**Cryptococcus neoformans ADK1 (Adenylate kinase) [J9VVB2]**

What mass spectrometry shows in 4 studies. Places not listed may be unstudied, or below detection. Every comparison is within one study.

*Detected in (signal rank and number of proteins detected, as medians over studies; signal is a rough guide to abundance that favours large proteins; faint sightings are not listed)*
cultured cells	rank 140 of 2700 (3 studies, 140 to 300)
macrophages (Mus musculus with Cryptococcus neoformans)	rank 2100 of 6400 (1 study)
macrophages (Mus musculus with Cryptococcus neoformans with Klebsiella pneumoniae)	rank 3100 of 5800 (1 study)